# JIL-1 – Chromosomal serine/threonine-protein kinase JIL-1, Drosophila melanogaster

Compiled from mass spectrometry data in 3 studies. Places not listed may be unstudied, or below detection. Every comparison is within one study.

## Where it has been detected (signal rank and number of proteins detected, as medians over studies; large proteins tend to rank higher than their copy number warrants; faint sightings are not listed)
prepupa | rank 2300 of 6900 (1 study)
larva | rank 3000 of 5000 (1 study)

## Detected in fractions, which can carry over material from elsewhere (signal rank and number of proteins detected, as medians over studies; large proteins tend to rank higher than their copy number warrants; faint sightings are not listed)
embryo, nuclear matrix | rank 210 of 1300 (1 study)

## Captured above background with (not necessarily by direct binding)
H2A.Z-FlagHA pull-down vs control pull-down, in anti-FLAG pull-downs from Drosophila melanogaster ovaries: quantified only in H2A.Z bait (n=3)